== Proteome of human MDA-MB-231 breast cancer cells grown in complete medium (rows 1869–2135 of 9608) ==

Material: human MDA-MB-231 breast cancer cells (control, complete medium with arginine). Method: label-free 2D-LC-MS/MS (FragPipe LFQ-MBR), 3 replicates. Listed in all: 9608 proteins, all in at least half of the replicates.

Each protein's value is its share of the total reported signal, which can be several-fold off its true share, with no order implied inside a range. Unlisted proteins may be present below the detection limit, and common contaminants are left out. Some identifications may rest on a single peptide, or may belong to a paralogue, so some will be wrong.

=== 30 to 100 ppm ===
- ABCD3, ATP-binding cassette sub-family D member 3
- ACOT13, Acyl-coenzyme A thioesterase 13
- ACSL5, Long-chain-fatty-acid--CoA ligase 5
- ADAM10, Disintegrin and metalloproteinase domain-containing protein 10
- ADPGK, ADP-dependent glucokinase
- ADPRS, ADP-ribosylhydrolase ARH3
- AGFG1, Arf-GAP domain and FG repeat-containing protein 1
- AK3, GTP:AMP phosphotransferase AK3, mitochondrial
- AKAP17A, A-kinase anchor protein 17A
- AKR1A1, Aldo-keto reductase family 1 member A1
- ALDH3A2, Aldehyde dehydrogenase family 3 member A2
- ANKRD17, Ankyrin repeat domain-containing protein 17
- ANTXR2, Anthrax toxin receptor 2
- APIP, Methylthioribulose-1-phosphate dehydratase
- APLP2, Amyloid beta precursor like protein 2
- ARAF, Serine/threonine-protein kinase A-Raf
- ARHGAP18, Rho GTPase-activating protein 18
- ARL8B, ADP-ribosylation factor-like protein 8B
- ATAD3A, ATPase family AAA domain-containing protein 3A
- ATP5IF1, ATPase inhibitor, mitochondrial
- BCAT1, Branched-chain-amino-acid aminotransferase, cytosolic
- BIN1, Myc box-dependent-interacting protein 1
- BMPR2, Bone morphogenetic protein receptor type-2
- BMS1, Ribosome biogenesis protein BMS1 homolog
- BTF3L4, Transcription factor BTF3 homolog 4
- BZW2, eIF5-mimic protein 1
- CARM1, Histone-arginine methyltransferase CARM1
- CASP4, Caspase-4
- CBR1, Carbonyl reductase [NADPH] 1
- CCDC71, Coiled-coil domain-containing protein 71
- CCDC86, Coiled-coil domain-containing protein 86
- CDC73, Parafibromin
- CDK16, Cyclin-dependent kinase 16
- CHLSN, Protein cholesin
- CKS1B, Cyclin-dependent kinases regulatory subunit 1
- CLCN4, H(+)/Cl(-) exchange transporter 4
- CLGN, Calmegin
- CLPTM1, Putative lipid scramblase CLPTM1
- CLPX, ATP-dependent clpX-like chaperone, mitochondrial
- CMBL, Carboxymethylenebutenolidase homolog
- CNOT1, CCR4-NOT transcription complex subunit 1
- CNPY3, Protein canopy homolog 3
- COA3, Cytochrome c oxidase assembly factor 3 homolog, mitochondrial
- COA6, Cytochrome c oxidase assembly factor 6 homolog
- COL13A1, Collagen alpha-1(XIII) chain
- COPS5, COP9 signalosome complex subunit 5
- COX17, Cytochrome c oxidase copper chaperone
- CPSF3, Cleavage and polyadenylation specificity factor subunit 3
- CSNK2A2, Casein kinase II subunit alpha'
- CTBP2, C-terminal-binding protein 2
- CTH, Cystathionine gamma-lyase
- CTSA, Lysosomal protective protein
- CWC15, Spliceosome-associated protein CWC15 homolog
- CYB5B, Cytochrome b5 type B
- DARS2, Aspartate--tRNA ligase, mitochondrial
- DDRGK1, DDRGK domain-containing protein 1
- DDX23, Probable ATP-dependent RNA helicase DDX23
- DHCR7, 7-dehydrocholesterol reductase
- DIMT1, Dimethyladenosine transferase
- DNAJC11, DnaJ homolog subfamily C member 11
- DNAJC19, Mitochondrial import inner membrane translocase subunit TIM14
- DNAJC5, DnaJ homolog subfamily C member 5
- DNPH1, 5-hydroxymethyl-dUMP N-hydrolase
- DNTTIP2, Deoxynucleotidyltransferase terminal-interacting protein 2
- DOCK7, Dedicator of cytokinesis protein 7
- EBP, 3-beta-hydroxysteroid-Delta(8),Delta(7)-isomerase
- ECD, Protein ecdysoneless homolog
- EIF2B4, Translation initiation factor eIF2B subunit delta
- ENST00000198939.6
- ENST00000263273.5
- ENST00000265662.5
- ENST00000300793.6
- ENST00000312513.5
- ENST00000315596.10
- ENST00000323375.8
- ENST00000335166.5
- ENST00000348719.7
- ENST00000356338.6
- ENST00000372389.3
- ENST00000377617.3
- ENST00000377902.5
- ENST00000406334.3
- ENST00000433473.3
- ENST00000439747.3
- ENST00000454289.3
- ENST00000526202.1
- ENST00000572467.1
- EPS15L1, Epidermal growth factor receptor substrate 15-like 1
- ERGIC1, Endoplasmic reticulum-Golgi intermediate compartment protein 1
- ESF1, ESF1 homolog
- ETHE1, Persulfide dioxygenase ETHE1, mitochondrial
- EXOSC1, Exosome complex component CSL4
- EXOSC3, Exosome complex component RRP40
- EXOSC4, Exosome complex component RRP41
- FADS2, Acyl-CoA 6-desaturase
- FAF1, FAS-associated factor 1
- FAM3C, Protein FAM3C
- FAM98A, Protein FAM98A
- FBXO28, F-box only protein 28
- FMR1, Fragile X messenger ribonucleoprotein 1
- GALK1, Galactokinase
- GAPVD1, GTPase-activating protein and VPS9 domain-containing protein 1
- GATAD2B, Transcriptional repressor p66-beta
- GBF1, Golgi-specific brefeldin A-resistance guanine nucleotide exchange factor 1
- GLG1, Golgi apparatus protein 1
- GNB4, Guanine nucleotide-binding protein subunit beta-4
- GNPNAT1, Glucosamine 6-phosphate N-acetyltransferase
- GOLM1, Golgi membrane protein 1
- GOLT1B, Vesicle transport protein GOT1B
- GPKOW, G-patch domain and KOW motifs-containing protein
- GRSF1, G-rich sequence factor 1
- GSTK1, Glutathione S-transferase kappa 1
- HMBS, Porphobilinogen deaminase
- HMGN5, High mobility group nucleosome-binding domain-containing protein 5
- HSPBP1, Hsp70-binding protein 1
- IDI1, Isopentenyl-diphosphate Delta-isomerase 1
- IER5, Immediate early response gene 5 protein
- IFIT3, Interferon-induced protein with tetratricopeptide repeats 3
- IGF2BP3, Insulin-like growth factor 2 mRNA-binding protein 3
- IK, Protein Red
- ISCU, Iron-sulfur cluster assembly enzyme ISCU
- ISOC1, Isochorismatase domain-containing protein 1
- IST1, IST1 homolog
- ITGA5, Integrin alpha-5
- LAMB1, Laminin subunit beta-1
- LCLAT1, Lysocardiolipin acyltransferase 1
- LIN7C, Protein lin-7 homolog C
- LRRC20, Leucine-rich repeat-containing protein 20
- LYPLA2, Acyl-protein thioesterase 2
- LYPLAL1, Lysophospholipase-like protein 1
- MACROD1, ADP-ribose glycohydrolase MACROD1
- MAGT1, Dolichyl-diphosphooligosaccharide--protein glycosyltransferase subunit MAGT1
- MAP1S, Microtubule-associated protein 1S
- MCM5, DNA replication licensing factor MCM5
- ME1, NADP-dependent malic enzyme
- METAP1, Methionine aminopeptidase 1
- METAP2, Methionine aminopeptidase 2
- MICALL1, MICAL-like protein 1
- MPHOSPH10, U3 small nucleolar ribonucleoprotein protein MPP10
- MRE11, Double-strand break repair protein MRE11
- MRM3, rRNA methyltransferase 3, mitochondrial
- MRPL11, Large ribosomal subunit protein uL11m
- MRPL18, Large ribosomal subunit protein uL18m
- MRPL19, Large ribosomal subunit protein bL19m
- MRPL21, Large ribosomal subunit protein bL21m
- MRPL27, Large ribosomal subunit protein bL27m
- MRPL3, Large ribosomal subunit protein uL3m
- MRPL43, Large ribosomal subunit protein mL43
- MRPL46, Large ribosomal subunit protein mL46
- MRPL48, Large ribosomal subunit protein mL48
- MRPL50, Large ribosomal subunit protein mL50
- MRPL58, Large ribosomal subunit protein mL62
- MRPL9, Large ribosomal subunit protein bL9m
- MRPS15, Small ribosomal subunit protein uS15m
- MRPS16, Small ribosomal subunit protein bS16m
- MRPS18A, Large ribosomal subunit protein mL66
- MRPS2, Small ribosomal subunit protein uS2m
- MRPS27, Small ribosomal subunit protein mS27
- MRRF, Ribosome-recycling factor, mitochondrial
- MSH6, DNA mismatch repair protein Msh6
- NAXE, NAD(P)H-hydrate epimerase
- NCOA5, Nuclear receptor coactivator 5
- NDRG3, Protein NDRG3
- NDUFA10, NADH dehydrogenase [ubiquinone] 1 alpha subcomplex subunit 10, mitochondrial
- NDUFA5, NADH dehydrogenase [ubiquinone] 1 alpha subcomplex subunit 5
- NDUFA6, NADH dehydrogenase [ubiquinone] 1 alpha subcomplex subunit 6
- NDUFS3, NADH dehydrogenase [ubiquinone] iron-sulfur protein 3, mitochondrial
- NDUFS5, NADH dehydrogenase [ubiquinone] iron-sulfur protein 5
- NELFA, Negative elongation factor A
- NGDN, Neuroguidin
- NIT1, Deaminated glutathione amidase
- NMD3, 60S ribosomal export protein NMD3
- NOL11, Nucleolar protein 11
- NOP10, H/ACA ribonucleoprotein complex subunit 3
- NOP14, Nucleolar protein 14
- NR2C1, Nuclear receptor subfamily 2 group C member 1
- NRDC, Nardilysin
- NSDHL, Sterol-4-alpha-carboxylate 3-dehydrogenase, decarboxylating
- NUP160, Nuclear pore complex protein Nup160
- NUP210, Nuclear pore membrane glycoprotein 210
- NXF1, Nuclear RNA export factor 1
- NXN, Nucleoredoxin
- OSBPL8, Oxysterol-binding protein-related protein 8
- OSGEP, tRNA N6-adenosine threonylcarbamoyltransferase
- PARN, Poly(A)-specific ribonuclease PARN
- PAXX, Protein PAXX
- PCLO, Protein piccolo
- PCYT1A, Choline-phosphate cytidylyltransferase A
- PDCD4, Programmed cell death protein 4
- PDHX, Pyruvate dehydrogenase protein X component, mitochondrial
- PDP1, [Pyruvate dehydrogenase [acetyl-transferring]]-phosphatase 1, mitochondrial
- PDXK, Pyridoxal kinase
- PHF6, PHD finger protein 6
- PHYHD1, Phytanoyl-CoA dioxygenase domain-containing protein 1
- PLEKHA5, Pleckstrin homology domain-containing family A member 5
- PLOD1, Procollagen-lysine,2-oxoglutarate 5-dioxygenase 1
- PLRG1, Pleiotropic regulator 1
- PML, Protein PML
- POLDIP2, Polymerase delta-interacting protein 2
- POLE3, DNA polymerase epsilon subunit 3
- POLR1E, DNA-directed RNA polymerase I subunit RPA49
- POLR2B, DNA-directed RNA polymerase II subunit RPB2
- PPP1CC, Serine/threonine-protein phosphatase PP1-gamma catalytic subunit
- PPP1R8, Nuclear inhibitor of protein phosphatase 1
- PRPSAP2, Phosphoribosyl pyrophosphate synthase-associated protein 2
- PRRC2A, Protein PRRC2A
- PSMD10, 26S proteasome non-ATPase regulatory subunit 10
- PTBP3, Polypyrimidine tract-binding protein 3
- PTGES2, Prostaglandin E synthase 2
- PTPN12, Tyrosine-protein phosphatase non-receptor type 12
- PVR, Poliovirus receptor
- RAB3GAP2, Rab3 GTPase-activating protein non-catalytic subunit
- RALA, Ras-related protein Ral-A
- RBM34, RNA-binding protein 34
- RFC5, Replication factor C subunit 5
- RHOT2, Mitochondrial Rho GTPase 2
- ROMO1, Reactive oxygen species modulator 1
- RPGR, X-linked retinitis pigmentosa GTPase regulator
- SACM1L, Phosphatidylinositol-3-phosphatase SAC1
- SAFB2, Scaffold attachment factor B2
- SCO1, Protein SCO1 homolog, mitochondrial
- SDAD1, Protein SDA1 homolog
- SEC24D, Protein transport protein Sec24D
- SERPINB9, Serpin B9
- SGPL1, Sphingosine-1-phosphate lyase 1
- SIGMAR1, Sigma non-opioid intracellular receptor 1
- SKIC8, Superkiller complex protein 8
- SMAD3, Mothers against decapentaplegic homolog 3
- SMARCC2, SWI/SNF complex subunit SMARCC2
- SNX12, Sorting nexin-12
- SNX5, Sorting nexin-5
- SPART, Spartin
- SRC, Proto-oncogene tyrosine-protein kinase Src
- SRSF5, Serine/arginine-rich splicing factor 5
- STK4, Serine/threonine-protein kinase 4
- SZRD1, SUZ RNA-binding domain-containing
- TACO1, Translational activator of cytochrome c oxidase 1
- TAX1BP3, Tax1-binding protein 3
- TBL2, Transducin beta-like protein 2
- TEX264, Testis-expressed protein 264
- THEM6, Protein THEM6
- THUMPD1, THUMP domain-containing protein 1
- TIGAR, Fructose-2,6-bisphosphatase TIGAR
- TMA16, Translation machinery-associated protein 16
- TMEM165, Putative divalent cation/proton antiporter TMEM165
- TMEM41B, Transmembrane protein 41B
- TNKS1BP1, 182 kDa tankyrase-1-binding protein
- TOM1L1, TOM1-like protein 1
- TOP2B, DNA topoisomerase 2-beta
- TPX2, Targeting protein for Xklp2
- TSEN54, tRNA-splicing endonuclease subunit Sen54
- TUBG1, Tubulin gamma-1 chain
- TXNDC12, Thioredoxin domain-containing protein 12
- TXNDC9, Thioredoxin domain-containing protein 9
- UBE2O, (E3-independent) E2 ubiquitin-conjugating enzyme
- UBQLN4, Ubiquilin-4
- UBXN7, UBX domain-containing protein 7
- UFM1, Ubiquitin-fold modifier 1
- UTP15, U3 small nucleolar RNA-associated protein 15 homolog
- UTP18, U3 small nucleolar RNA-associated protein 18 homolog
- WASF2, Actin-binding protein WASF2
- WDR17, WD repeat-containing protein 17
- YKT6, Synaptobrevin homolog YKT6
- YTHDF1, YTH domain-containing family protein 1
- ZFPL1, Zinc finger protein-like 1
- ZFYVE26, Zinc finger FYVE domain-containing protein 26
- ZRANB2, Zinc finger Ran-binding domain-containing protein 2